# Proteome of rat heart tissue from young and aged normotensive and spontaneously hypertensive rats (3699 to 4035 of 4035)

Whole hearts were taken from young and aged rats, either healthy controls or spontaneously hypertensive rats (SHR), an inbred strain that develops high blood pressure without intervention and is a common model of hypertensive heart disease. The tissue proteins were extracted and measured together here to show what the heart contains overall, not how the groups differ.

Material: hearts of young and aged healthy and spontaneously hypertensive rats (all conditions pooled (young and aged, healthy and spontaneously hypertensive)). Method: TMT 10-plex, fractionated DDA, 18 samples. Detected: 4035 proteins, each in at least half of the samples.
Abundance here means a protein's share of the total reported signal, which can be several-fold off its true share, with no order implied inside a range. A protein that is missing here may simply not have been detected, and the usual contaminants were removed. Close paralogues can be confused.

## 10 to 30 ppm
id,protein
Abhd6,Monoacylglycerol lipase ABHD6
Abr,Active breakpoint cluster region-related protein
Adissp,Adipose-secreted signaling protein
Banf1,Barrier-to-autointegration factor
Cav2,Caveolin-2
Cdk9,Cyclin-dependent kinase 9
Cfd,Complement factor D
Dohh,Deoxyhypusine hydroxylase
Eepd1,Endonuclease/exonuclease/phosphatase family domain-containing protein 1
Egflam,Pikachurin
Farp1,"FERM, ARHGEF and pleckstrin domain-containing protein 1"
Gnai1,Guanine nucleotide-binding protein G(i) subunit alpha-1
Gucy1b1,Guanylate cyclase soluble subunit beta-1
Hsbp1,Heat shock factor-binding protein 1
Htra1,Serine protease HTRA1
Icmt,Protein-S-isoprenylcysteine O-methyltransferase
Ltbp1,Latent-transforming growth factor beta-binding protein 1
Lztfl1,Leucine zipper transcription factor-like protein 1
Maob,Amine oxidase [flavin-containing] B
Map1lc3b,Microtubule-associated protein 1 light chain 3 beta
NP_001002805.1,"complement component 4, gene 2 precursor"
NP_001012353.1,uncharacterized protein LOC307414
NP_001013920.2,small acidic protein
NP_001037699.2,oxysterol-binding protein-related protein 9
NP_001041332.1,S-methyl-5'-thioadenosine phosphorylase precursor
NP_001099273.2,stromal cell-derived factor 2 precursor
NP_001099276.1,ER membrane protein complex subunit 6
NP_001099429.1,uncharacterized protein C1orf21 homolog
NP_001099445.1,adenylosuccinate synthetase isozyme 2
NP_001099555.1,dynactin subunit 6
NP_001099608.2,proteasome assembly chaperone 2
NP_001100013.1,nuclear receptor coactivator 5
NP_001100246.1,WASH complex subunit CCDC53
NP_001100259.1,serine/threonine-protein phosphatase 6 regulatory subunit 2
NP_001100685.1,"translation factor GUF1, mitochondrial"
NP_001101213.1,solute carrier family 43 member 3
NP_001101839.1,coiled-coil-helix-coiled-coil-helix domain-containing protein 1
NP_001102236.1,uncharacterized protein C15orf61 homolog precursor
NP_001102494.1,dnaJ homolog subfamily C member 30
NP_001102541.1,ADP-ribosylation factor-like protein 8A
NP_001102604.1,uncharacterized protein C1orf198 homolog
NP_001102761.1,H2A.X variant histone
NP_001129311.1,N-alpha-acetyltransferase 10
NP_001156792.1,Golgi to ER traffic protein 4 homolog
NP_001157775.1,plectin isoform 1d
NP_001164010.1,dolichyl-diphosphooligosaccharide--protein glycosyltransferase subunit STT3B
NP_001258252.1,U2 small nuclear ribonucleoprotein A'
NP_001290073.1,scaffold attachment factor B2
NP_001305345.1,phospholipase DDHD2
NP_036628.2,fructose-bisphosphate aldolase B
NP_062001.2,alpha-internexin
NP_113959.1,thrombomodulin precursor
NP_757376.2,complement C2 precursor
NP_942038.1,glucose-induced degradation protein 8 homolog
NP_997473.1,glycylpeptide N-tetradecanoyltransferase 2
NP_997712.1,ral guanine nucleotide dissociation stimulator-like 2
Nudcd2,NudC domain-containing protein 2
Nudt4,Diphosphoinositol polyphosphate phosphohydrolase 2
Nup58,Nucleoporin p58/p45
Pon2,Serum paraoxonase/arylesterase 2
Prkar2b,cAMP-dependent protein kinase type II-beta regulatory subunit
Prpf6,Pre-mRNA-processing factor 6
Psmf1,Proteasome inhibitor PI31 subunit
Ptprs,Receptor-type tyrosine-protein phosphatase S
Rmdn3,Regulator of microtubule dynamics protein 3
Ssrp1,FACT complex subunit SSRP1
Timm22,Mitochondrial import inner membrane translocase subunit Tim22
Ube2d2,Ubiquitin-conjugating enzyme E2 D2
XP_001074923.3,matrix-remodeling-associated protein 7 isoform X1
XP_002729296.1,TP53-regulating kinase isoform X2
XP_003748745.2,"acetyl-CoA acetyltransferase, cytosolic-like"
XP_003750716.3,stromal membrane-associated protein 1 isoform X1
XP_003751258.2,putative GTP-binding protein 6
XP_006227730.1,NHS-like protein 1 isoform X2
XP_006231337.1,lysosomal acid lipase/cholesteryl ester hydrolase isoform X1
XP_006232075.1,pikachurin isoform X1
XP_006232323.1,DCN1-like protein 1 isoform X1
XP_006232706.1,rho guanine nucleotide exchange factor 2 isoform X2
XP_006233337.1,protein transport protein Sec24B isoform X1
XP_006236357.1,zinc finger CCCH-type antiviral protein 1 isoform X1
XP_006237425.1,myeloid leukemia factor 2 isoform X1
XP_006237682.1,ATP-dependent DNA helicase Q1 isoform X1
XP_006240462.1,spermatogenesis-defective protein 39 homolog isoform X1
XP_006242655.1,GTP-binding protein Rab-3D isoform X1
XP_006243864.1,poly(rC)-binding protein 4 isoform X1
XP_006245506.1,leucine-rich repeat flightless-interacting protein 1 isoform X1
XP_006246659.1,sarcoplasmic/endoplasmic reticulum calcium ATPase 3 isoform X1
XP_006246823.1,tax1-binding protein 3 isoform X1
XP_006251232.1,calcium/calmodulin-dependent protein kinase type II subunit beta isoform X1
XP_006252938.1,coatomer subunit epsilon isoform X1
XP_006256202.2,serine/threonine-protein kinase 38 isoform X1
XP_006256833.1,BTB/POZ domain-containing protein KCTD12-like
XP_008759174.1,fragile X mental retardation syndrome-related protein 1 isoform X6
XP_008759304.1,schwannomin interacting protein 1 isoform X2
XP_008760889.1,ubiquitin-protein ligase E3C isoform X1
XP_008762806.1,protein FAM49A isoform X1
XP_008763072.1,ena/VASP-like protein isoform X1
XP_008764406.1,RING finger protein 214 isoform X1
XP_008765397.1,neurobeachin-like protein 1 isoform X1
XP_008765474.1,E3 ubiquitin-protein ligase TRIP12 isoform X1
XP_008765555.1,LOW QUALITY PROTEIN: PERQ amino acid-rich with GYF domain-containing protein 2 isoform X1
XP_008766908.1,LOW QUALITY PROTEIN: myosin-15 isoform X1
XP_008767743.1,pleckstrin homology domain-containing family A member 6-like
XP_008768569.1,growth factor receptor-bound protein 10 isoform X1
XP_008768689.1,proteasome activator complex subunit 4 isoform X1
XP_008769094.1,RNA-binding protein 26 isoform X1
XP_008770587.1,tRNA (guanine(26)-N(2))-dimethyltransferase isoform X1
XP_017445844.1,sorbin and SH3 domain-containing protein 1 isoform X2
XP_017449233.1,alpha-2u globulin PGCL2 isoform X1
XP_017449640.1,ectonucleoside triphosphate diphosphohydrolase 5 isoform X1
XP_017450814.1,formin-like protein 3 isoform X1
XP_017450918.1,transcription activator BRG1 isoform X1
XP_017451003.1,disintegrin and metalloproteinase domain-containing protein 10 isoform X1
XP_017453282.1,myosin-13 isoform X1
XP_017453834.1,ARF GTPase-activating protein GIT2 isoform X1
XP_017454886.1,fibroblast growth factor receptor 3 isoform X1
XP_017456091.1,dual specificity protein phosphatase 22 isoform X1
XP_017456268.1,inter-alpha-trypsin inhibitor heavy chain H5 isoform X2
XP_017457328.1,putative hexokinase HKDC1 isoform X1
XP_017457850.1,LOW QUALITY PROTEIN: collagen alpha-6(IV) chain isoform X1
XP_343923.3,DNA-directed RNA polymerase II subunit RPB1

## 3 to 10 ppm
id,name
Abcc8,ATP-binding cassette sub-family C member 8
Abra,Actin-binding Rho-activating protein
Acox3,Peroxisomal acyl-coenzyme A oxidase 3
Acss3,"Acyl-CoA synthetase short-chain family member 3, mitochondrial"
Aldh1l1,Cytosolic 10-formyltetrahydrofolate dehydrogenase
Arhgap35,Rho GTPase-activating protein 35
Arl2bp,ADP-ribosylation factor-like protein 2-binding protein
Ciao1,Probable cytosolic iron-sulfur protein assembly protein CIAO1
Ddx39a,ATP-dependent RNA helicase DDX39A
Dph6,Diphthine--ammonia ligase
Fer,Tyrosine-protein kinase Fer
Hpca,Neuron-specific calcium-binding protein hippocalcin
Ikbkb,Inhibitor of nuclear factor kappa-B kinase subunit beta
Impact,Protein IMPACT
Inpp4b,"Type II inositol 3,4-bisphosphate 4-phosphatase"
Inpp5d,"Phosphatidylinositol 3,4,5-trisphosphate 5-phosphatase 1"
Itm2b,Integral membrane protein 2B
Jagn1,Protein jagunal homolog 1
Kras,GTPase KRas
Lrrc8a,Volume-regulated anion channel subunit LRRC8A
Lyrm9,LYR motif-containing protein 9
Mt-nd2,NADH-ubiquinone oxidoreductase chain 2
NP_001005541.1,vacuolar protein sorting-associated protein 16 homolog
NP_001008845.1,"RT1 class I, locus CE7 precursor"
NP_001013264.1,rho guanine nucleotide exchange factor 12
NP_001013445.1,retinoic acid receptor responder protein 2 precursor
NP_001013955.1,ubiquitin-conjugating enzyme E2 A
NP_001019927.1,YTH domain-containing family protein 1
NP_001020846.1,tubulin beta-6 chain
NP_001029242.1,tropomyosin alpha-1 chain isoform Tpm1.7cy
NP_001029319.1,peroxisomal biogenesis factor 7
NP_001032267.1,uncharacterized protein LOC303448
NP_001037692.1,complement factor H-related protein 1 precursor
NP_001071144.1,uncharacterized protein LOC498890
NP_001093117.1,costars family protein ABRACL
NP_001094176.1,long-chain fatty acid transport protein 4
NP_001099398.1,vacuolar protein sorting-associated protein 37B
NP_001099588.1,tubulin alpha chain-like 3
NP_001099621.1,"poly(A) binding protein, cytoplasmic 2"
NP_001099680.1,ribonuclease T2 precursor
NP_001099931.1,rho-related GTP-binding protein RhoC
NP_001100109.1,OTU domain-containing protein 6B
NP_001100213.1,zinc finger FYVE domain-containing protein 1
NP_001100420.1,ras-related protein Rap-2c
NP_001100488.2,rabankyrin-5
NP_001100636.1,transportin-2
NP_001100776.1,armadillo repeat-containing protein 6
NP_001100950.2,striatin-4 isoform 1
NP_001101382.1,histone-binding protein RBBP4
NP_001101662.1,beta-galactosidase precursor
NP_001101719.1,mitochondrial import inner membrane translocase subunit Tim17-B
NP_001101721.1,ubiquilin-2
NP_001101802.1,Williams-Beuren syndrome chromosomal region 16 protein
NP_001101812.1,3-ketodihydrosphingosine reductase
NP_001101945.2,vasodilator-stimulated phosphoprotein
NP_001102046.1,"28S ribosomal protein S2, mitochondrial"
NP_001102356.1,DNA-directed RNA polymerase II subunit RPB4
NP_001102387.1,"putative lipoyltransferase 2, mitochondrial"
NP_001102405.1,collagen type IV alpha-3-binding protein
NP_001120955.1,exosome complex exonuclease RRP44
NP_001121042.1,thyroid receptor-interacting protein 6
NP_001127938.1,mitochondrial inner membrane protease ATP23 homolog
NP_001128357.1,ubiquitin carboxyl-terminal hydrolase 40
NP_001131034.2,ubiquitin-related modifier 1
NP_001162058.1,RUN and FYVE domain-containing protein 2
NP_001178507.1,pleckstrin homology-like domain family B member 1
NP_001178889.1,TSC22 domain family protein 2
NP_001258180.1,E3 ubiquitin-protein ligase PDZRN3
NP_001277062.1,protein FRG1
NP_036925.2,guanidinoacetate N-methyltransferase
NP_446177.1,integrin alpha-6 precursor
NP_446383.4,septin-5
NP_596915.1,alpha-actinin-3
NP_808794.2,protein sel-1 homolog 1 precursor
NP_908938.1,serine/threonine-protein kinase 25
Nup85,Nuclear pore complex protein Nup85
Pafah1b3,Platelet-activating factor acetylhydrolase IB subunit alpha1
Pdlim4,PDZ and LIM domain protein 4
Ppig,Peptidyl-prolyl cis-trans isomerase G
Ppt1,Palmitoyl-protein thioesterase 1
Pygl,"Glycogen phosphorylase, liver form"
Rab28,Ras-related protein Rab-28
Rabac1,Prenylated Rab acceptor protein 1
Rbck1,RanBP-type and C3HC4-type zinc finger-containing protein 1
Rbpms2,"RNA binding protein, mRNA processing factor 2"
Rcn3,Reticulocalbin-3
Sart1,U4/U6.U5 tri-snRNP-associated protein 1
Sdhaf3,"Succinate dehydrogenase assembly factor 3, mitochondrial"
Sec61a1,Protein transport protein Sec61 subunit alpha isoform 1
Serpina10,Protein Z-dependent protease inhibitor
Sf3a2,Splicing factor 3A subunit 2
Sparcl1,SPARC-like protein 1
Timmdc1,"Complex I assembly factor TIMMDC1, mitochondrial"
Tmsb10,Thymosin beta-10
Tpcn1,Two pore calcium channel protein 1
Trim3,Tripartite motif-containing protein 3
XP_002727987.1,proteasome assembly chaperone 3
XP_003750866.1,NHP2 ribonucleoprotein isoform X1
XP_003751581.1,glypican-6 isoform X1
XP_003751945.1,interferon regulatory factor 2-binding protein 2 isoform X1
XP_006228544.1,zinc finger CCCH domain-containing protein 4 isoform X1
XP_006228749.1,alpha-actinin-4 isoform X1
XP_006230251.1,ubiquitin domain-containing protein UBFD1 isoform X1
XP_006230711.1,reticulon-3 isoform X1
XP_006231338.1,pantothenate kinase 1 isoform X1
XP_006231454.1,protrudin isoform X1
XP_006231990.1,interleukin-6 receptor subunit beta isoform X1
XP_006232066.2,group XIIA secretory phospholipase A2 isoform X1
XP_006232643.1,tropomyosin alpha-3 chain isoform X14
XP_006233298.1,polypyrimidine tract-binding protein 2 isoform X1
XP_006233483.1,PDZ and LIM domain protein 5 isoform X16
XP_006233600.1,leucine-rich repeat-containing protein 40 isoform X1
XP_006234978.1,ubiquitin carboxyl-terminal hydrolase 8 isoform X1
XP_006235340.1,GTP-binding protein REM 1 isoform X1
XP_006235889.1,protein LSM14 homolog B isoform X1
XP_006236987.1,"FYVE, RhoGEF and PH domain-containing protein 5 isoform X1"
XP_006237097.1,plexin-D1 isoform X1
XP_006238268.1,polypyrimidine tract-binding protein 3 isoform X1
XP_006238756.1,MAP kinase-interacting serine/threonine-protein kinase 1 isoform X1
XP_006240499.1,ribosomal protein S6 kinase alpha-5 isoform X1
XP_006240862.1,integrin alpha-7 isoform X1
XP_006241226.1,transmembrane protein 263 isoform X1
XP_006241375.1,protein phosphatase 1 regulatory subunit 12A isoform X5
XP_006242223.1,fibulin-1 isoform X1
XP_006243803.1,ubiquitin-like modifier-activating enzyme 7 isoform X1
XP_006246040.1,cytoplasmic polyadenylation element-binding protein 4 isoform X1
XP_006248253.1,ADP-ribosylation factor-like protein 6 isoform X1
XP_006249202.1,arf-GAP domain and FG repeat-containing protein 2 isoform X1
XP_006250385.1,cell adhesion molecule 3 isoform X1
XP_006250759.1,N-alpha-acetyltransferase 11 isoform X1
XP_006251627.1,EH domain-binding protein 1 isoform X1
XP_006252160.1,calcium-binding protein 39-like isoform X1
XP_006252196.1,C1q and tumor necrosis factor related protein 9 isoform X1
XP_006252209.1,bifunctional epoxide hydrolase 2 isoform X1
XP_006253953.1,exocyst complex component 2 isoform X1
XP_006254182.1,histone H2B type 1
XP_006254252.1,"aldo-keto reductase family 1, member C12 isoform X1"
XP_006254856.1,actin filament-associated protein 1-like 1 isoform X1
XP_006254952.1,nucleoporin SEH1 isoform X1
XP_006254985.1,"NAD-dependent malic enzyme, mitochondrial isoform X1"
XP_006256014.1,phostensin isoform X1
XP_008758314.1,"spectrin beta chain, non-erythrocytic 2 isoform X1"
XP_008759249.1,LOW QUALITY PROTEIN: neurobeachin isoform X1
XP_008759770.1,nexilin isoform X2
XP_008759898.1,"spectrin alpha chain, non-erythrocytic 1 isoform X4"
XP_008759900.1,"spectrin alpha chain, non-erythrocytic 1 isoform X6"
XP_008761735.1,protein-L-isoaspartate O-methyltransferase domain-containing protein 1 isoform X1
XP_008762755.1,protein LBH isoform X1
XP_008763747.1,DEP domain-containing mTOR-interacting protein isoform X1
XP_008763899.1,choline/ethanolamine kinase isoform X2
XP_008765257.1,cytoplasmic protein NCK2 isoform X1
XP_008767783.1,protein phosphatase 1 regulatory subunit 12B isoform X10
XP_008768793.1,nucleoside diphosphate-linked moiety X motif 13 isoform X1
XP_008769275.1,stabilin-1 isoform X1
XP_008770089.1,"aldo-keto reductase family 1, member C19 isoform X1"
XP_008771113.1,eukaryotic translation initiation factor 4E-binding protein 2 isoform X1
XP_017444660.1,ras-related protein Rab-30 isoform X1
XP_017445890.1,actin-binding LIM protein 1 isoform X2
XP_017446558.1,myomegalin isoform X1
XP_017446892.1,microtubule-associated serine/threonine-protein kinase 4 isoform X1
XP_017448512.1,LOW QUALITY PROTEIN: tubulin alpha chain-like
XP_017449315.1,protein 4.1 isoform X1
XP_017449867.1,serine/threonine-protein phosphatase 2A 56 kDa regulatory subunit gamma isoform isoform X1
XP_017450029.1,LOW QUALITY PROTEIN: nesprin-2 isoform X1
XP_017450264.1,myotubularin-related protein 5 isoform X1
XP_017451383.1,secretory carrier-associated membrane protein 2 isoform X1
XP_017452486.1,myosin-11 isoform X1
XP_017453006.1,F-box/LRR-repeat protein 20 isoform X1
XP_017453680.1,Ig lambda chain V-VI region EB4 isoform X1
XP_017456073.1,kinesin-like protein KIF13A isoform X1
XP_017456100.1,engulfment and cell motility protein 1 isoform X1
XP_017456734.1,N-acetylgalactosamine-6-sulfatase isoform X1
XP_235398.7,DENN domain-containing protein 3 isoform X1
XP_237242.6,ATP-binding cassette sub-family A member 12 isoform X1
XP_343779.2,collagen alpha-5(IV) chain isoform X1

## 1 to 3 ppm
gene or accession,protein name
Aasdhppt,L-aminoadipate-semialdehyde dehydrogenase-phosphopantetheinyl transferase
Abcc1,Multidrug resistance-associated protein 1
Bpnt1,"3'(2'),5'-bisphosphate nucleotidase 1"
Clpb,Mitochondrial disaggregase
Comp,Cartilage oligomeric matrix protein
Fam3c,Protein FAM3C
Hnrnph1,Heterogeneous nuclear ribonucleoprotein H
NP_001004446.1,probable global transcription activator SNF2L2
NP_001008385.1,ras-related C3 botulinum toxin substrate 2
NP_001012130.1,phosphoglycerate kinase 2
NP_001029243.1,tropomyosin alpha-1 chain isoform Tpm1.3sm
NP_001041350.1,arylsulfatase E precursor
NP_001094479.1,toll-like receptor 8 precursor
NP_001102662.1,glutathione S-transferase Mu 6
NP_001102892.1,B-cell lymphoma 3 protein
NP_001129034.1,low molecular weight phosphotyrosine protein phosphatase isoform B
NP_001129216.1,"aldo-keto reductase family 1, member C12-like 1"
NP_001178789.1,actin-related protein 3B
NP_001178880.1,neuroblast differentiation-associated protein AHNAK
NP_001264623.1,mitogen-activated protein kinase kinase kinase 5
NP_445899.1,histone deacetylase 2
NP_446277.1,"ATP synthase subunit gamma, mitochondrial"
Pik3r4,Phosphoinositide 3-kinase regulatory subunit 4
Prkab2,5'-AMP-activated protein kinase subunit beta-2
Stxbp2,Syntaxin-binding protein 2
XP_002729048.2,ras GTPase-activating-like protein IQGAP2 isoform X1
XP_006244637.1,cullin-7
XP_006247907.1,matrix-remodeling-associated protein 7 isoform X3
XP_008758675.1,sorbin and SH3 domain-containing protein 1 isoform X5
XP_008759891.2,laminin subunit gamma-3 isoform X2
XP_008765297.1,"glutaminase kidney isoform, mitochondrial isoform X1"
XP_008767478.1,CAP-Gly domain-containing linker protein 1 isoform X7
XP_008768975.1,kinesin-like protein KIF13B isoform X1
XP_017446083.1,tropomyosin alpha-3 chain isoform X11
XP_017447151.1,gelsolin isoform X1
XP_017457176.1,ubiquitin-conjugating enzyme E2 D1 isoform X1

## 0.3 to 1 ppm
gene or accession,protein
Csnk1d,Casein kinase I isoform delta
Dus3l,tRNA-dihydrouridine(47) synthase [NAD(P)(+)]-like
Pdgfrb,Platelet-derived growth factor receptor beta
Pklr,Pyruvate kinase PKLR
XP_008761439.1,RAF proto-oncogene serine/threonine-protein kinase isoform X1